Telomeric repeat-binding factor 1 (TERF1), Homo sapiens [P54274]

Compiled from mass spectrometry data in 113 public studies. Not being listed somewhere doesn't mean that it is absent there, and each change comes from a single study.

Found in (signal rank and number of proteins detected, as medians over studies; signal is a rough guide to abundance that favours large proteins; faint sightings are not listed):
- pluripotent stem cells; #2000 of 5600 (1 study)
- embryonic stem cells; #3000 of 7200 (5 studies, 2200 to 5100)
- RKO cells; #3000 of 7000 (3 studies, 2900 to 4900)
- induced pluripotent stem cells; #3400 of 7700 (13 studies, middle half 3000 to 4100)
- CD4+ T cells; #3500 of 7700 (1 study)
- SW620 cells; #3400 of 6800 (1 study)
- KM12C cells; #3500 of 6800 (1 study)
- D283 Med cells; #4200 of 9600 (1 study)
- KM12SM cells; #3600 of 6700 (1 study)
- fibroblasts (Homo sapiens with Human betaherpesvirus 5); #3700 of 6900 (1 study)
- SW480 cells; #3700 of 6900 (1 study)
- GP2d cells; #3700 of 6700 (1 study)
- NCI-H929 cells; #4500 of 8500 (1 study)
- NCI-H660 cells; #4700 of 9500 (1 study)
- HCT116 cells; #4600 of 8700 (3 studies, 4100 to 5500)
- JJN-3 cells; #4600 of 8400 (1 study)
- NALM-6 cells; #4500 of 8100 (1 study)
- LS174T cells; #3900 of 6000 (1 study)
- SEM cells; #4500 of 8100 (1 study)
- HEK293T cells; #4600 of 8000 (4 studies, 3300 to 6900)
- iPSC-derived neurons; #4100 of 6300 (2 studies, 3000 to 5200)
- iPS cells; #4400 of 7100 (2 studies, 2700 to 6100)
- KBM-7 cells; #4500 of 7500 (1 study)
- foreskin fibroblasts; #5000 of 9000 (1 study)
- Huh7 cells (Homo sapiens with MERS coronavirus); #4400 of 6900 (1 study)
- trophectoderm-like cells; #5000 of 8600 (1 study)
- Huh7 cells; #4400 of 6900 (1 study)
- Jurkat cells; #4700 of 7700 (3 studies, 3900 to 5600)
- HEK293 cells; #4600 of 7400 (4 studies, 2900 to 5400)
- iPSC-derived cardiomyocytes; #5000 of 8500 (2 studies, 4000 to 6000)
- KCNR cells; #5200 of 8700 (1 study)
- embryoid bodies; #4700 of 7200 (1 study)
- BT-549 cells; #4800 of 7500 (1 study)
- iPSC-derived neuronal cells; #4900 of 7600 (1 study)
- HAP1 cells; #5100 of 8300 (2 studies, 4600 to 5700)
- HT-29 cells; #4600 of 6800 (1 study)
- HFFF-TERT fibroblasts (Homo sapiens with human cytomegalovirus); #4900 of 7300 (1 study)
- A549 cells; #5200 of 7900 (1 study)
- NCI-H1568 cells; #4900 of 7200 (1 study)
- SH-SY5Y cells; #5700 of 9400 (3 studies, 5000 to 6400)
- Flp-In T-REx 293 cells; #5400 of 8300 (1 study)
- Mast97 cells; #5600 of 8700 (1 study)
- MAST109 cells; #5600 of 8700 (1 study)
- SNU-C5 cells (Homo sapiens with Escherichia coli); #5700 of 9100 (1 study)
- A375 cells; #5700 of 9000 (1 study)
- SNU-C5 cells; #5400 of 8000 (1 study)
- A549 cells (Homo sapiens with Influenza A virus); #5800 of 8600 (1 study)
- iPSC-derived dopaminergic neurons; #5900 of 8800 (1 study)
- iPSC-derived neural cells; #5700 of 8300 (1 study)
- LS180 cells; #6800 of 11000 (1 study)

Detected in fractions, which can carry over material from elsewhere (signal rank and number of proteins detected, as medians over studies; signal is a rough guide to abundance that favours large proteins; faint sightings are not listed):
- Huh7 cells, nucleus; #1100 of 4200 (1 study)

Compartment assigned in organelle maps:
- nucleus; NCI-H1975 cells, NCI-H2009 cells, HEK293 cells
- high-density nucleosol, including ribosome; HCC827 cells, NCI-H322 cells
- nucleus, including speckles; MCF7 cells, U251 cells

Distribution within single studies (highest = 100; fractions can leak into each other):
- SK-BR-3 cells 100, HCC1954 cells 56, BT-549 cells 51, HCC1569 cells 45, down to HCC1187 cells 40
- HCC1599 cells 100, BT-549 cells 95, MDA-MB-453 cells 93, HCC2157 cells 70, down to MDA-MB-231 cells 47
- induced pluripotent stem cells 100, embryoid bodies 44, foreskin fibroblasts 26
- induced pluripotent stem cells 100, RKO cells 77, HT-29 cells 30
- embryonic stem cells 100, embryoid bodies 58, foreskin fibroblasts 47
- embryonic stem cells 100, embryoid bodies 51, foreskin fibroblasts 42
- induced pluripotent stem cells 100, iPSC-derived endothelial cells 18
- fractions of neural stem cells: nucleus 100, whole 35, cytosol 29

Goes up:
- indisulam (24 h) vs DMSO [human HCT116 cells]: 2.4× (n=6)
- chronic heat stress 39 °C for 1 day vs 37 °C, wild type [human HEK293T cells]: 2.1× (n=3)
- MG132 (from 2 h after infection) vs no MG132, in vaccinia virus infection at 12 h [human HFFF-TERT fibroblasts]: 1.7× (n=3)
- 8 uM Bortezomib (4 h) vs untreated, proliferative cells [human IMR90 lung fibroblasts]: 1.6× (n=4)
- 8 uM Bortezomib (4 h) vs untreated, senescent cells [human IMR90 lung fibroblasts]: 1.6× (n=4)
- iPSC 201B7 vs parental dermal fibroblasts [human induced pluripotent stem cells 201B7 vs human dermal fibroblasts HDF1388 in culture]: quantified only in iPSC (n=3)
- differentiation day 1 (24 h) vs proliferating myoblasts (day -1) [immortalized human KM155C25 skeletal muscle satellite cells]: 1.4× (n=3)
- differentiation day 2 (48 h) vs proliferating myoblasts (day -1) [immortalized human KM155C25 skeletal muscle satellite cells]: 1.5× (n=3)
- differentiation day 3 (72 h) vs proliferating myoblasts (day -1) [immortalized human KM155C25 skeletal muscle satellite cells]: 1.5× (n=3)
- differentiation day 4 (96 h) vs proliferating myoblasts (day -1) [immortalized human KM155C25 skeletal muscle satellite cells]: 1.5× (n=3)
- large cell neuroendocrine carcinoma vs adenocarcinoma [early-stage non-small cell lung cancer tumours]: 1.4× (n=10)

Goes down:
- bleomycin (60 ug/mL, 72 h) vs DMSO control [human A549 lung adenocarcinoma cells]: 1.6× (n=5)
- SARS-CoV-2 infection (24 h) vs uninfected [human A549-ACE2 cells]: 1.5× (n=2)
- EBV infection (2 days) vs uninfected [primary B cells isolated from human peripheral blood and cultured]: 1.3× (n=3)
- EBV infection (4 days) vs uninfected [primary B cells isolated from human peripheral blood and cultured]: 2.9× (n=3)
- EBV infection (7 days) vs uninfected [primary B cells isolated from human peripheral blood and cultured]: 3.1× (n=3)
- EBV infection (14 days) vs uninfected [primary B cells isolated from human peripheral blood and cultured]: 3.2× (n=3)
- EBV infection (28 days) vs uninfected [primary B cells isolated from human peripheral blood and cultured]: 3.2× (n=3)
- SARS-CoV-2 infection (24 h) vs mock [human Calu-3 cells]: 1.4× (n=3)
- cortical organoids (IDMA medium) vs undifferentiated iPSCs [10-week cortical organoids differentiated from human induced pluripotent stem cells vs human induced pluripotent stem cells (UCLiOO017-A-1 line)]: quantified only in iPSC (n=3)
- embryoid bodies vs iPSCs [embryoid bodies differentiated from human hi12 iPSCs vs human hi12 induced pluripotent stem cells]: 2.3× (n=3)
- embryoid body differentiation vs undifferentiated stem cells [embryoid bodies differentiated from human H9 embryonic stem cells vs human H9 embryonic stem cells]: 1.7× (n=3)
- embryoid body differentiation vs undifferentiated stem cells [embryoid bodies differentiated from human HS980 embryonic stem cells vs human HS980 embryonic stem cells]: 1.9× (n=3)
- gefitinib-resistant HCC827/GR vs parental HCC827 [human HCC827 lung adenocarcinoma cells]: quantified only in HCC827 parental (n=3)
- BI03058451 (1 µM, 24 h) vs DMSO [human HEK293 cells]: 1.3× (n=3)
- cycloheximide (100 µg/ml, 24 h) vs DMSO [human HEK293 cells]: 1.5× (n=3)
- CC-885 (1 µM, 24 h) vs DMSO [human HEK293 cells]: 1.5× (n=3)
- diclofenac vs DMSO vehicle [human HepG2 hepatoma cells]: 1.8× (n=3)
- MVA infection (8 h) vs mock-infected [human HFFF-TERT telomerase-immortalised foreskin fibroblasts]: 2.1× (n=2)
- MVA infection (12 h) vs mock-infected [human HFFF-TERT telomerase-immortalised foreskin fibroblasts]: 2.1× (n=2)
- MVA infection (18 h) vs mock-infected [human HFFF-TERT telomerase-immortalised foreskin fibroblasts]: 2.2× (n=2)
- PHD2 and GSTP1 double knockout vs control [human HT29 colorectal cancer cells]: 1.7× (n=3)
- induced hepatocytes vs iPSCs, both control [induced hepatocytes differentiated from human iPSCs in culture vs human induced pluripotent stem cells]: quantified only in iPSC control (n=5)
- Ngn2-induced neurons (18 days) vs hiPSCs [human hiPSC-derived Ngn2-induced neurons vs human hiPSCs]: 3.1× (n=2)
- day 1 vs day 0 of neuronal differentiation [H9 human embryonic stem cells differentiating into induced neurons by NGN2 induction]: 2× (n=2)
- day 2 vs day 0 of neuronal differentiation [H9 human embryonic stem cells differentiating into induced neurons by NGN2 induction]: 2.7× (n=2)
- day 4 vs day 0 of neuronal differentiation [H9 human embryonic stem cells differentiating into induced neurons by NGN2 induction]: 2.4× (n=2)
- day 6 vs day 0 of neuronal differentiation [H9 human embryonic stem cells differentiating into induced neurons by NGN2 induction]: 2.4× (n=2); this study has 3 more such comparisons
- day 7 of neuronal induction vs undifferentiated iPSCs [human iPSC-derived cells carrying doxycycline-inducible NGN2, cultured feeder-free]: 4.2× (n=3)
- day 14 of neuronal induction vs undifferentiated iPSCs [human iPSC-derived cells carrying doxycycline-inducible NGN2, cultured feeder-free]: 4.2× (n=3)
- iPSC-derived endothelial cells (day 21) vs undifferentiated iPSCs [human iPSC-derived endothelial cells vs human induced pluripotent stem cells]: 5.2× (n=3)
- day 17 of differentiation vs day 0 [human induced pluripotent stem cells differentiated into keratinocytes in culture]: 3.7× (n=5)
- day 14 of neuronal differentiation vs undifferentiated iPSCs [human KOLF2.1J iPSCs differentiated into neurons in culture]: 3.1× (n=5)
- day 1 vs day 0 of doxycycline-induced NGN3 differentiation [human NGN3-inducible iPSC-derived neurons (NGN3m line) differentiated in culture]: 2.3× (n=3)
- day 3 vs day 0 of doxycycline-induced NGN3 differentiation [human NGN3-inducible iPSC-derived neurons (NGN3m line) differentiated in culture]: 2.5× (n=3)
- day 5 vs day 0 of doxycycline-induced NGN3 differentiation [human NGN3-inducible iPSC-derived neurons (NGN3m line) differentiated in culture]: 2.1× (n=3)
- day 4 of differentiation vs day 0 iPSCs [human Ff-I01 iPSCs differentiated into hepatocyte-like cells in 2D culture]: 2.4× (n=2)
- day 7 of differentiation vs day 0 iPSCs [human Ff-I01 iPSCs differentiated into hepatocyte-like cells in 2D culture]: 2.5× (n=3)
- day 9 of differentiation vs day 0 iPSCs [human Ff-I01 iPSCs differentiated into hepatocyte-like cells in 2D culture]: 2.3× (n=3)
- day 11 of differentiation vs day 0 iPSCs [human Ff-I01 iPSCs differentiated into hepatocyte-like cells in 2D culture]: 2.8× (n=3); this study has 3 more such comparisons
- RMC-7977 (168 h) vs DMSO [human PANC-1 pancreatic cancer cells]: 1.8× (n=3)
- 5 uM brequinar (7 days) vs DMSO [human PaTu-8902 pancreatic cancer cells]: 1.4× (n=3)
- day 8 vs day 0 of neuronal induction, 2D culture [human ReNcell neural stem cells differentiated into neurons]: 1.3× (n=2)
- day 18 vs day 0 of neuronal induction, 2D culture [human ReNcell neural stem cells differentiated into neurons]: 1.6× (n=2)
- 10 µM TCBPA vs DMSO (8 days) [in vitro differentiated human SGBS adipocytes]: 1.8× (n=4)
- differentiation for 10 days vs undifferentiated, wild type [human SH-SY5Y neuroblastoma cells]: 1.7× (n=3)
- hypoxia vs normoxia, both at pH 6.4 [human SW1222 colorectal cancer cells]: 1.6× (n=3)
- acidic pH 6.4 vs pH 7.4, both in hypoxia [human SW1222 colorectal cancer cells]: 2.7× (n=3)
- 2% DMSO vs N2B27 medium without DMSO [human naive pluripotent stem cells differentiated in 2D culture toward trophectoderm]: 2.5×

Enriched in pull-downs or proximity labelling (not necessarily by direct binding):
- anti-FLAG (FLAG-TCF7L1) pull-down vs IgG control [chromatin immunoprecipitates from doxycycline-induced human H9-TCF7L1 embryonic stem cells]: quantified only in FLAG-TCF7L1 (n=3)
- organic solvent extraction followed by Ti4+-IMAC capture vs total cell lysate [human 293T cells]: quantified only in Ti4+-IMAC capture (n=3)
- BirA*-ZNF524 wild type vs BirA*-ZNF524 ZF2 mutant proximity labeling [streptavidin pull-downs of BirA*-ZNF524 from nuclear extracts of human U2OS cells]: 4.4× (n=4)
- anti-SUMO2/3 IP vs control IgG IP, in wild-type cells [immunoprecipitates from human U2OS cells]: quantified only in WT SUMO2/3 IP (n=3)
- TRF2 ChIP vs IgG ChIP [anti-telomere-factor ChIP pull-downs of crosslinked chromatin from human U2OS cells]: quantified only in TRF2 ChIP (n=4)
- ZBTB48 ChIP vs IgG ChIP [anti-telomere-factor ChIP pull-downs of crosslinked chromatin from human U2OS cells]: quantified only in ZBTB48 ChIP (n=4)
- TRF2 ChIP vs IgG ChIP [anti-TRF2 ChIP from crosslinked human U2OS cells vs anti-IgG ChIP from crosslinked human U2OS cells]: quantified only in TRF2 ChIP (n=4)

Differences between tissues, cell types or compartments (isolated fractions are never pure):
- nucleus vs cytosol, resting cells [Homo sapiens CD4+ T cells]: 14× higher (n=3)
- fibroblasts vs iPSCs [Homo sapiens]: 3.9× lower (n=3)
- foreskin fibroblasts vs H9 embryonic stem cells [Homo sapiens]: 2.1× lower (n=3)
- foreskin fibroblasts vs HS980 embryonic stem cells [Homo sapiens]: 2.3× lower (n=3)
- HT-29 cells vs iPSCs [Homo sapiens]: 3.1× lower (n=3)
- HUVECs vs iPSCs [Homo sapiens]: quantified only in iPSC (n=3)
- hiPS cells vs HEK293 cells, both carrying inducible KRAB-dCas9 [Homo sapiens]: 5.7× higher (n=3)
- nucleus vs whole cell input [human neural stem cells]: 2.8× higher (n=4)
- nucleus vs cytosol [human neural stem cells]: 3.4× higher (n=4)

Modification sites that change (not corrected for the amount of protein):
- S11 phosphorylation (P54274): LB-100 (4 µM, 12 h) vs untreated [human SW-480 colorectal adenocarcinoma cells]: 1.9× lower (n=4)
- S435 phosphorylation (P54274): okadaic acid vs untreated [human retinal pigment epithelial cells]: 1.5× lower (n=3)
- S435 phosphorylation (P54274): DYRK1A(WT)-SFB overexpression vs parental [human RPE-1 retinal pigment epithelial cells]: 1.5× lower (n=4)
- S7 phosphorylation (P54274): CT45 siRNA vs control siRNA, untreated [human 59M ovarian cancer cells]: 1.6× higher (n=4)
- S7 phosphorylation (P54274): 10% serum (10 min) vs untreated [human HaCaT cells]: 58× lower (n=4)
- S7 phosphorylation (P54274): activation for 6 h vs unstimulated [human Jurkat T cells]: 1.8× lower (n=3)
- T371 phosphorylation (P54274): 30 min anti-IgM stimulation vs unstimulated, both with DMSO solvent [human BL-2 Burkitt lymphoma cells]: 1.4× lower (n=2)
- T371 phosphorylation (P54274): MRTX1257 (24 h) vs DMSO [human NCI-H358 lung cancer cells]: 3.3× lower (n=4)
- T371 phosphorylation (P54274): MRTX1257 (24 h) vs DMSO [human MIA PaCa-2 pancreatic cancer cells]: 3.2× lower (n=4)
- T371 phosphorylation (P54274): vvDD-IL2 vaccinia virus infection vs mock [human PANC-1 pancreatic carcinoma cells]: 1.9× lower (n=4)
- T371 phosphorylation (P54274): copanlisib (24 h) vs vehicle control (24 h) [human pancreatic ductal adenocarcinoma cells]: 2× lower (n=3)
- T371 phosphorylation (P54274): DYRK1A(WT)-SFB overexpression vs parental [human RPE-1 retinal pigment epithelial cells]: 3.7× lower (n=4)
- T371 phosphorylation (P54274): kinase-dead DYRK1A(K188R)-SFB vs wild-type DYRK1A-SFB overexpression [human RPE-1 retinal pigment epithelial cells]: 4.7× higher (n=4)
- T371 phosphorylation (P54274): 4 days vs 0 min of differentiation [human pluripotent stem cells differentiating into cerebral organoids]: 1.7× lower (n=4)
- T371 phosphorylation (P54274): 8 days vs 0 min of differentiation [human pluripotent stem cells differentiating into cerebral organoids]: 2× lower (n=4)
- T371 phosphorylation (P54274): MRTX1257 (24 h) vs DMSO [human SW837 colorectal cancer cells]: 1.9× lower (n=4)